**Drosophila melanogaster Cpsf6 (Cleavage and polyadenylation specificity factor subunit 6)**

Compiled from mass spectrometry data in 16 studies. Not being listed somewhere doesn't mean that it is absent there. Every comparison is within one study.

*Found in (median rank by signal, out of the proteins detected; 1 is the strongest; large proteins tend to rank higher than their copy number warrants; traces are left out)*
S2R+ cells | #570 of 4200 (1 study)
S2 cells (Drosophila melanogaster with Cricket paralysis virus) | #500 of 1400 (1 study)
S2 cells | #510 of 1400 (1 study)
head | #1400 of 4600 (4 studies, 440 to 1500)
testis | #1500 of 5700 (1 study)
preblastoderm embryo extract | #1400 of 2500 (1 study)
larva | #2000 of 5100 (2 studies, 1800 to 2300)
prepupa | #2800 of 6900 (1 study)
whole body | #2500 of 4900 (2 studies, 1800 to 3100)

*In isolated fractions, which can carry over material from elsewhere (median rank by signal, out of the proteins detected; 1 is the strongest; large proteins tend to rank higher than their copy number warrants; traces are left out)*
embryo, nucleus | #210 of 3600 (1 study)
L2-4 cells, final pellet | #340 of 3300 (1 study)
Kc167 cells, nucleus | #730 of 3600 (1 study)
L2-4 cells, soluble nuclear extract | #1100 of 3800 (1 study)

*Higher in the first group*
dissected guts of adult male Drosophila melanogaster | P. entomophila infection (16 h) vs uninfected | 1.6× (n=5)

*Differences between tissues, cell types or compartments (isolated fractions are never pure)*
Drosophila melanogaster | jump muscle vs flight muscle | 1.3× higher (n=2)